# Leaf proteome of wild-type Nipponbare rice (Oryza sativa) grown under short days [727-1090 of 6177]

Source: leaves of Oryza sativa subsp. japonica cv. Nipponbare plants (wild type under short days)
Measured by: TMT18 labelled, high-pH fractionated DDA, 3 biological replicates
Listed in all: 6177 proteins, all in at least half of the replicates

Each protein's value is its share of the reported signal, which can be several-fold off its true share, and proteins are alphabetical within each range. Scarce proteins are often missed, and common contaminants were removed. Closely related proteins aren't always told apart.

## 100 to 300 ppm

| Gene | Name |
| --- | --- |
| 4CLL4 | 4-coumarate--CoA ligase-like 4 |
| ABH1 | Nuclear cap-binding protein subunit 1 |
| ACLA-2 | ATP-citrate synthase alpha chain protein 2 |
| ACLA-3 | ATP-citrate synthase alpha chain protein 3 |
| AGO4A | Protein argonaute 4A |
| AGO4B | Protein argonaute 4B |
| ALDH5F1 | Succinate-semialdehyde dehydrogenase, mitochondrial |
| AMI1 | Amidase 1 |
| APX1 | L-ascorbate peroxidase 1, cytosolic |
| APX2 | L-ascorbate peroxidase 2, cytosolic |
| APX8 | Probable L-ascorbate peroxidase 8, chloroplastic |
| ASA2 | Anthranilate synthase alpha subunit 2, chloroplastic |
| atpE | ATP synthase epsilon chain, chloroplastic |
| atpI | ATP synthase subunit a, chloroplastic |
| B1144D11.40-1 | serine--tRNA ligase |
| B1642C07.56 | Os01g0367100 protein |
| BGLU5 | Beta-glucosidase 5 |
| CAD1 | Probable cinnamyl alcohol dehydrogenase 1 |
| CAD8C | Probable cinnamyl alcohol dehydrogenase 8C |
| CDSP32 | Thioredoxin-like protein CDSP32, chloroplastic |
| CEBIP | Chitin elicitor-binding protein |
| CHLD | Magnesium-chelatase subunit ChlD, chloroplastic |
| CHS1 | Chalcone synthase 1 |
| CM-LOX1 | Lipoxygenase 7, chloroplastic |
| CM-LOX2 | Probable lipoxygenase 8, chloroplastic |
| DAHPS2 | Phospho-2-dehydro-3-deoxyheptonate aldolase 2, chloroplastic |
| DBB1 | DNA damage-binding protein 1 |
| DHAR2 | Probable glutathione S-transferase DHAR2, chloroplastic |
| DXR | 1-deoxy-D-xylulose 5-phosphate reductoisomerase, chloroplastic |
| G6PGH2 | 6-phosphogluconate dehydrogenase, decarboxylating 2, chloroplastic |
| GF14G | 14-3-3-like protein GF14-G |
| GSTF1 | Probable glutathione S-transferase GSTF1 |
| GYRA | Probable DNA gyrase subunit A, chloroplastic/mitochondrial |
| HEMB | Delta-aminolevulinic acid dehydratase, chloroplastic |
| HIR1 | Hypersensitive-induced response protein 1 |
| HIRL1 | Hypersensitive-induced response protein-like protein 1 |
| HOS58 | Homeobox protein knotted-1-like 2 |
| HOS59 | Homeobox protein knotted-1-like 11 |
| ISPH | 4-hydroxy-3-methylbut-2-enyl diphosphate reductase, chloroplastic |
| JAC1 | Dirigent protein |
| LKHA4 | Leucine aminopeptidase |
| LOC_Os03g06200 | Phosphoserine aminotransferase |
| LOC_Os03g06230 | Expressed protein |
| LOC_Os03g06720 | Expressed protein |
| LOC_Os03g07570 | Alanine-glyoxylate aminotransferase 2, mitochondrial, putative, expressed |
| LOC_Os03g11570 | Os03g0214600 protein |
| LOC_Os03g13730 | Translocase of chloroplast |
| LOC_Os03g14990 | Chorismate synthase |
| LOC_Os03g15740 | Calcium-binding EF hand family protein, putative, expressed |
| LOC_Os03g16690 | Os03g0274000 protein |
| LOC_Os03g17580 | Os03g0284400 protein |
| LOC_Os03g18510 | Eukaryotic translation initiation factor 2 alpha subunit family protein, expressed |
| LOC_Os03g19250 | 4-coumarate--CoA ligase |
| LOC_Os03g21550 | Eukaryotic translation initiation factor 2 beta subunit, putative, expressed |
| LOC_Os03g22180 | 60S ribosomal protein L18, putative, expressed |
| LOC_Os03g37970 | 60S ribosomal protein L13 |
| LOC_Os03g38970 | Expressed protein |
| LOC_Os03g42220 | CCT-beta |
| LOC_Os03g49710 | 30S ribosomal protein S13, putative, expressed |
| LOC_Os03g50850 | Os03g0717600 protein |
| LOC_Os03g51250 | Adenylyl cyclase-associated protein |
| LOC_Os03g55280 | aspartate-semialdehyde dehydrogenase |
| LOC_Os03g56310 | HAD superfamily hydrolase, 5'-Nucleotidase containing protein, expressed |
| LOC_Os03g58430 | 40S ribosomal protein S15, putative, expressed |
| LOC_Os03g58840 | Os03g0803000 protein |
| LOC_Os03g59020 | CCT-theta |
| LOC_Os03g60100 | 50S ribosomal protein L17, putative, expressed |
| LOC_Os03g63950 | Os03g0856500 protein |
| LOC_Os10g06130 | Os10g0151800 protein |
| LOC_Os10g07210 | Hsp20/alpha crystallin family protein, expressed |
| LOC_Os10g17280 | ATP synthase gamma chain |
| LOC_Os10g26130 | phenylalanine--tRNA ligase |
| LOC_Os10g27190 | 40S ribosomal protein S17-4, putative, expressed |
| LOC_Os10g33680 | EF hand family protein, expressed |
| LOC_Os10g35250 | Hydroxyproline-rich glycoprotein family protein, putative, expressed |
| LOC_Os10g35960 | Malic enzyme |
| LOC_Os10g36760 | Os10g0511400 protein |
| LOC_Os10g36780 | Os10g0511600 protein |
| LOC_Os10g41960 | Eukaryotic translation initiation factor 3 subunit B |
| LOC_Os10g42299 | Mitochondrial carnitine/acylcarnitine carrier, putative, expressed |
| LOC_Os11g05260 | Os11g0150100 protein |
| LOC_Os11g05556 | Os11g0153700 protein |
| LOC_Os11g13890 | Chlorophyll a-b binding protein, chloroplastic |
| LOC_Os11g39020 | ABC transporter family protein, expressed |
| LOC_Os11g42550 | Dirigent protein |
| LOC_Os11g47350 | Glycosyl hydrolase family 3 C terminal domain containing protein |
| LOC_Os12g02380 | Elongation factor P, putative, expressed |
| LOC_Os12g04440 | 2-isopropylmalate synthase |
| LOC_Os12g08260 | 2-oxoisovalerate dehydrogenase alpha subunit, mitochondrial, putative, expressed |
| LOC_Os12g12560 | NADP-dependent oxidoreductase P2, putative, expressed |
| LOC_Os12g37710 | Os12g0564400 protein |
| LOC_Os12g38640 | Expressed protein |
| LOC_Os12g43450 | Os12g0630200 protein |
| LOC_Os12g43600 | Glycine-rich RNA-binding protein GRP1A, putative, expressed |
| LTPL1 | Non-specific lipid transfer protein-like 1 |
| MDAR2 | Monodehydroascorbate reductase 2, peroxisomal |
| MDAR5 | Monodehydroascorbate reductase 5, chlorplastic |
| MPK6 | Mitogen-activated protein kinase 6 |
| MSRA4 | Peptide methionine sulfoxide reductase A4, chloroplastic |
| NAD9 | NADH dehydrogenase [ubiquinone] iron-sulfur protein 3 |
| NDKR | Nucleoside diphosphate kinase 1 |
| NIA1 | Nitrate reductase [NADH] 1 |
| NSF | Vesicle-fusing ATPase |
| orfB | H(+)-transporting two-sector ATPase |
| Os01g0104100 | Os01g0104100 protein |
| Os01g0120300 | leucine--tRNA ligase |
| Os01g0127300 | Os01g0127300 protein |
| Os01g0210500 | Os01g0210500 protein |
| Os01g0238500 | Os01g0238500 protein |
| Os01g0253300 | Importin subunit alpha-1a |
| Os01g0271200 | glutamate--tRNA ligase |
| Os01g0348600 | Glyoxysomal fatty acid beta-chain multifunctional protein |
| Os01g0367900 | Probable chromatin-remodeling complex ATPase chain |
| Os01g0375200 | shikimate dehydrogenase (NADP(+)) |
| Os01g0511300 | Os01g0511300 protein |
| Os01g0528800 | Os01g0528800 protein |
| Os01g0600000 | Os01g0600000 protein |
| Os01g0614500 | Heterogeneous nuclear ribonucleoprotein A2/B1-like |
| Os01g0615300 | Os01g0615300 protein |
| Os01g0618100 | Os01g0618100 protein |
| Os01g0678600 | Os01g0678600 protein |
| Os01g0681200 | Long-chain-fatty-acid--CoA ligase |
| Os01g0736900 | Reticulon-like protein |
| Os01g0752200 | 3-hydroxyisobutyryl-CoA hydrolase |
| Os01g0753100 | Os01g0753100 protein |
| Os01g0771900 | Os01g0771900 protein |
| Os01g0821800 | Os01g0821800 protein |
| Os01g0830100 | NADH:ubiquinone reductase (non-electrogenic) |
| Os01g0860300 | Ribosomal protein |
| Os01g0924900 | Os01g0924900 protein |
| Os01g0933900 | glutathione transferase |
| Os01g0950866 | Pyridoxal phosphate homeostasis protein |
| Os02g0103700 | Os02g0103700 protein |
| Os02g0115600 | Os02g0115600 protein |
| Os02g0117100 | Os02g0117100 protein |
| Os02g0137400 | Os02g0137400 protein |
| Os02g0137700 | Os02g0137700 protein |
| Os02g0184200 | H(+)-exporting diphosphatase |
| Os02g0194100 | Citrate synthase |
| Os02g0209000 | Putative coatomer subunit beta'-3 |
| Os02g0209100 | Coatomer subunit beta'-2 |
| Os02g0257300 | Os02g0257300 protein |
| Os02g0259600 | Os02g0259600 protein |
| Os02g0280500 | Os02g0280500 protein |
| Os02g0328300 | Os02g0328300 protein |
| Os02g0478700 | 40S ribosomal protein S27 |
| Os02g0538000 | threonine--tRNA ligase |
| Os02g0562300 | Os02g0562300 protein |
| Os02g0564100 | PHD finger protein ALFIN-LIKE 7 |
| Os02g0575500 | Os02g0575500 protein |
| Os02g0589000 | Os02g0589000 protein |
| Os02g0600100 | Os02g0600100 protein |
| Os02g0600400 | Glucose-6-phosphate 1-dehydrogenase |
| Os02g0690800 | Os02g0690800 protein |
| Os02g0697600 | Os02g0697600 protein |
| Os02g0704800 | ornithine carbamoyltransferase |
| Os02g0712000 | Os02g0712000 protein |
| Os02g0722800 | Os02g0722800 protein |
| Os02g0728100 | Os02g0728100 protein |
| Os02g0736400 | dihydropyrimidine dehydrogenase (NADP(+)) |
| Os02g0753800 | Annexin |
| Os02g0788400 | Eukaryotic translation initiation factor 3 subunit G |
| Os02g0794400 | Os02g0794400 protein |
| Os02g0816800 | Os02g0816800 protein |
| Os03g0255100 | Beta-galactosidase 6 |
| Os03g0355600 | Beta-adaptin-like protein |
| Os03g0617900 | Probable N-acetyl-gamma-glutamyl-phosphate reductase, chloroplastic |
| Os03g0784700 | Ferredoxin--NADP reductase, root isozyme, chloroplastic |
| Os03g0801600 | Vacuolar protein sorting-associated protein 35 |
| Os03g0858100 | Os03g0858100 protein |
| Os04g0111200 | Os04g0111200 protein |
| Os04g0119400 | Pyruvate dehydrogenase E1 component subunit alpha-3, chloroplastic |
| Os04g0253000 | Os04g0253000 protein |
| Os04g0337500 | Probable aldo-keto reductase 1 |
| Os04g0379700 | Os04g0379700 protein |
| Os04g0444200 | Os04g0444200 protein |
| Os04g0445700 | 3-oxoacyl-[acyl-carrier-protein] synthase |
| Os04g0447800 | Glutamate decarboxylase |
| Os04g0457000 | Chlorophyll a-b binding protein, chloroplastic |
| Os04g0473400 | 60S ribosomal protein L6 |
| Os04g0504600 | Os04g0504600 protein |
| Os04g0504800 | Polyadenylate-binding protein |
| Os04g0505200 | OSJNBa0014K14.21 protein |
| Os04g0514400 | Os04g0514400 protein |
| Os04g0551800 | T-complex protein 1 subunit alpha |
| Os04g0591000 | Os04g0591000 protein |
| Os04g0643100 | Os04g0643100 protein |
| Os04g0652700 | Aspergillus nuclease S1 |
| Os04g0657500 | Os04g0657500 protein |
| Os04g0682800 | Os04g0682800 protein |
| Os05g0100800 | Os05g0100800 protein |
| Os05g0112800 | Os05g0112800 protein |
| Os05g0115900 | Beta-hexosaminidase |
| Os05g0135800 | Os05g0135800 protein |
| Os05g0147400 | Chaperonin protein |
| Os05g0150900 | Histidine--tRNA ligase, cytoplasmic |
| Os05g0151000 | DNA-directed RNA polymerase subunit |
| Os05g0155601 | Importin subunit alpha-1b |
| Os05g0204900 | Serine/threonine-protein phosphatase 5 |
| Os05g0230600 | ER membrane protein complex subunit 1 |
| Os05g0314100 | Small nuclear ribonucleoprotein Sm D2 |
| Os05g0317200 | 4-coumarate--CoA ligase |
| Os05g0388500 | Ribosomal protein |
| Os05g0399100 | Os05g0399100 protein |
| Os05g0430800 | Amidophosphoribosyltransferase |
| Os05g0438800 | Actin |
| Os05g0459900 | 60S ribosomal protein L36 |
| Os05g0490100 | Os05g0490100 protein |
| Os05g0490700 | Os05g0490700 protein |
| Os05g0507300 | Calreticulin |
| Os05g0516800 | Os05g0516800 protein |
| Os05g0526200 | Os05g0526200 protein |
| Os05g0533100 | Os05g0533100 protein |
| Os05g0536400 | Os05g0536400 protein |
| Os05g0543200 | Os05g0543200 protein |
| Os05g0555800 | Os05g0555800 protein |
| Os05g0558900 | phenylalanine--tRNA ligase |
| Os05g0564400 | Os05g0564400 protein |
| Os05g0593100 | V-type proton ATPase subunit C |
| Os05g0595400 | Nucleoside diphosphate kinase |
| Os06g0104400 | Os06g0104400 protein |
| Os06g0136600 | phosphopyruvate hydratase |
| Os06g0153800 | Proteasome subunit beta |
| Os06g0178900 | H(+)-exporting diphosphatase |
| Os06g0185900 | Glutathione peroxidase |
| Os06g0186900 | RuvB-like helicase |
| Os06g0247800 | dynamin GTPase |
| Os06g0258900 | Os06g0258900 protein |
| Os06g0264800 | Os06g0264800 protein |
| Os06g0308000 | peptidylprolyl isomerase |
| Os06g0319700 | Os06g0319700 protein |
| Os06g0486800 | Formate dehydrogenase 1, mitochondrial |
| Os06g0499900 | Acetyltransferase component of pyruvate dehydrogenase complex |
| Os06g0548000 | Aspartate aminotransferase |
| Os06g0548200 | Os06g0548200 protein |
| Os06g0562600 | T-complex protein 1 subunit epsilon |
| Os06g0604200 | Phospholipase D |
| Os06g0604300 | Phospholipase D |
| Os06g0608300 | Os06g0608300 protein |
| Os06g0645400 | isoleucine--tRNA ligase |
| Os06g0664200 | fructose-bisphosphatase |
| Os06g0675700 | Probable alpha-glucosidase Os06g0675700 |
| Os06g0683200 | Os06g0683200 protein |
| Os06g0684000 | NADH:ubiquinone reductase (non-electrogenic) |
| Os06g0708500 | Peptidyl-prolyl cis-trans isomerase |
| Os06g0720400 | Os06g0720400 protein |
| Os06g0720700 | Os06g0720700 protein |
| Os07g0109500 | Os07g0109500 protein |
| Os07g0124500 | Eukaryotic translation initiation factor 3 subunit C |
| Os07g0150200 | 40S ribosomal protein S12 |
| Os07g0159800 | Os07g0159800 protein |
| Os07g0168600 | Os07g0168600 protein |
| Os07g0178900 | RuvB-like helicase |
| Os07g0201100 | Coatomer subunit gamma-2 |
| Os07g0205700 | Os07g0205700 protein |
| Os07g0207400 | Os07g0207400 protein |
| Os07g0420700 | Os07g0420700 protein |
| Os07g0435300 | Os07g0435300 protein |
| Os07g0447800 | phosphoglucomutase (alpha-D-glucose-1,6-bisphosphate-dependent) |
| Os07g0495900 | Os07g0495900 protein |
| Os07g0546000 | isopentenyl-diphosphate Delta-isomerase |
| Os07g0549700 | Probable V-type proton ATPase subunit H |
| Os07g0555200 | Eukaryotic translation initiation factor 4G |
| Os07g0570300 | Os07g0570300 protein |
| Os07g0573800 | Os07g0573800 protein |
| Os07g0586500 | Os07g0586500 protein |
| Os07g0617800 | alanine transaminase |
| Os07g0632800 | Os07g0632800 protein |
| Os07g0657200 | Os07g0657200 protein |
| Os07g0676900 | Peroxidase |
| Os07g0689300 | Lon protease homolog, mitochondrial |
| Os08g0113200 | Os08g0113200 protein |
| Os08g0114300 | L-gulonolactone oxidase |
| Os08g0120500 | Os08g0120500 protein |
| Os08g0141300 | Os08g0141300 protein |
| Os08g0162600 | Os08g0162600 protein |
| Os08g0191200 | phosphoribosylamine--glycine ligase |
| Os08g0206600 | Os08g0206600 protein |
| Os08g0295300 | threonine--tRNA ligase |
| Os08g0327400 | Enoyl-[acyl-carrier-protein] reductase [NADH] 1, chloroplastic |
| Os08g0359500 | Uncharacterized protein Os08g0359500 |
| Os08g0464000 | Os08g0464000 protein |
| Os08g0465800 | Glutamate decarboxylase |
| Os08g0485900 | Os08g0485900 protein |
| Os08g0557400 | acid phosphatase |
| Os08g0559600 | dihydroxy-acid dehydratase |
| Os09g0279400 | Os09g0279400 protein |
| Os09g0294000 | Os09g0294000 protein |
| Os09g0343200 | Os09g0343200 protein |
| Os09g0355400 | Os09g0355400 protein |
| Os09g0378300 | leucine--tRNA ligase |
| Os09g0402100 | Os09g0402100 protein |
| Os09g0481200 | Photosystem I reaction center subunit V, chloroplastic |
| Os09g0501200 | Os09g0501200 protein |
| Os09g0502000 | Os09g0502000 protein |
| Os09g0503400 | leucine--tRNA ligase |
| Os09g0530000 | Os09g0530000 protein |
| Os09g0544400 | glutathione transferase |
| Os10g0403700 | Os10g0403700 protein |
| Os11g0244800 | PHD finger protein ALFIN-LIKE 8 |
| Os11g0250000 | Os11g0250000 protein |
| Os11g0538900 | Citrate synthase |
| Os11g0602500 | 30S ribosomal protein S4, chloroplastic |
| Os11g0673200 | Os11g0673200 protein |
| Os12g0264500 | 3-hydroxyisobutyryl-CoA hydrolase |
| Os12g0428600 | E3 ubiquitin-protein ligase |
| Os12g0429200 | Beta-galactosidase 15 |
| Os12g0640600 | Os12g0640600 protein |
| OsAHL2 | AT-hook motif nuclear-localized protein |
| OsASL1 | Argininosuccinate lyase |
| OSJNBb0004A17.4 | OSJNBb0004A17.4 protein |
| OsMCP | Moco containing protein |
| OsNADPH-1 | NADPH oxidoreductase |
| OsPBB1 | Proteasome subunit beta |
| OsRPT4 | 26S proteasome regulatory particle triple-A ATPase subunit4 |
| OST1A | Dolichyl-diphosphooligosaccharide--protein glycosyltransferase subunit 1A |
| P0009G03.18-1 | Os01g0151200 protein |
| P0013G02.37-1 | Esterase/lipase/thioesterase family protein-like |
| P0439E07.32-2 | tryptophan--tRNA ligase |
| P0481E12.49-1 | GTP-binding protein GTP1 |
| P0506B12.43-1 | RuvB-like helicase |
| P0510F03.13-1 | glutamine--tRNA ligase |
| P0552F09.104 | Dirigent protein |
| PAD1 | Proteasome subunit alpha type-7-B |
| PAF1 | Proteasome subunit alpha type-1 |
| PDIL2-2 | Protein disulfide isomerase-like 2-2 |
| PHT1-8 | Probable inorganic phosphate transporter 1-8 |
| PHYB | Phytochrome B |
| PL10A | DEAD-box ATP-dependent RNA helicase 37 |
| PL10B | DEAD-box ATP-dependent RNA helicase 52B |
| PORB | Protochlorophyllide reductase B, chloroplastic |
| PR4 | Os11g0592200 protein |
| PRP19 | Pre-mRNA-processing factor 19 |
| prx113 | Peroxidase |
| prx126 | Peroxidase |
| prx131 | Peroxidase |
| prx15 | Peroxidase |
| prx27 | Peroxidase |
| prx41 | Peroxidase |
| prx86 | Peroxidase |
| PYRB | Aspartate carbamoyltransferase, chloroplastic |
| R40G2 | Ricin B-like lectin R40G2 |
| RACK1B | Small ribosomal subunit protein RACK1y |
| RHD3 | Protein ROOT HAIR DEFECTIVE 3 |
| RIBA3 | Probable monofunctional riboflavin biosynthesis protein RIBA 3, chloroplastic |
| RPL10A | Large ribosomal subunit protein uL1 |
| rpl14 | Large ribosomal subunit protein uL14c |
| RPL9 | Large ribosomal subunit protein uL6 |
| rps3 | Small ribosomal subunit protein uS3c |
| rps9 | 30S ribosomal protein S9, chloroplast, putative, expressed |
| RSZP21 | Serine/arginine-rich splicing factor RSZ21 |
| SC34 | Large ribosomal subunit protein uL16z |
| SG12 | Large ribosomal subunit protein uL16y |
| SGT1 | Protein SGT1 homolog |
| SLM1 | Hydroperoxide lyase |
| TBP2 | 26S proteasome regulatory subunit 4 homolog |
| THI1 | Thiamine thiazole synthase, chloroplastic |
| TOC75 | Protein TOC75, chloroplastic |
| TUBB1 | Tubulin beta-1 chain |
| TUBB7 | Tubulin beta-7 chain |
| UGD2 | UDP-glucose 6-dehydrogenase 2 |
| UXS-3 | UDP-glucuronate decarboxylase |
| VDAC2 | Mitochondrial outer membrane protein porin 2 |
| ZEP | Zeaxanthin epoxidase, chloroplastic |